## Homo sapiens GGT2P – Inactive glutathione hydrolase 2 [P36268]

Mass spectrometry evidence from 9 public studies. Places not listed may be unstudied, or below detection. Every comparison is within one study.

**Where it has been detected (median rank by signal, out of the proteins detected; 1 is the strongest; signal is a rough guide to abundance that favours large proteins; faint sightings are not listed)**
* Caki-1 cells  rank 1100 of 2200 (1 study)
* decidua  rank 1200 of 1900 (1 study)
* hCMEC/D3 cells  rank 1800 of 3200 (1 study)
* spleen  rank 2000 of 3200 (1 study)
* T47D cells  rank 3100 of 4800 (1 study)
* pleura  rank 3400 of 5500 (1 study)
* BT-474 cells  rank 3200 of 4800 (1 study)
* THP-1 macrophages (Homo sapiens with Vaccinia virus)  rank 3900 of 7200 (1 study)
* THP-1 macrophages  rank 4300 of 7100 (1 study)

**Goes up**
* mitochondria isolated from COX4I1-knockout human MOLM-13 leukemia cells | wild-type COX4I1 cDNA vs empty vector | 1.8× (n=3)
* PMA-differentiated human THP-1 macrophages | MVA infection (12 h) vs mock-infected (12 h) | 1.7× (n=2)
* PMA-differentiated human THP-1 macrophages | MVA infection with cytosine arabinoside (12 h) vs mock-infected (12 h) | 1.7× (n=2)

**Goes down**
* lysosomes isolated by Lyso-IP from human K562 CRISPRi cells (total lysosomal extract) | ATP6V1E1 knockdown vs non-targeting control | 1.5× (n=3)